Homo sapiens cDNA FLJ60461, highly similar to Peroxiredoxin-2 (B4DF70)

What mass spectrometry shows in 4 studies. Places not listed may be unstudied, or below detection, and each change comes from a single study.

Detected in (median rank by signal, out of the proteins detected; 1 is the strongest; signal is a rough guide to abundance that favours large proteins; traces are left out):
  MAST109 cells: rank 86 of 8700 (1 study)
  KCNR cells: rank 86 of 8700 (1 study)
  Mast97 cells: rank 90 of 8700 (1 study)
  vagina (microbial community with Homo sapiens): rank 77 of 520 (1 study)
  SEM cells: rank 610 of 8100 (1 study)
  T24 cells: rank 1400 of 5700 (1 study)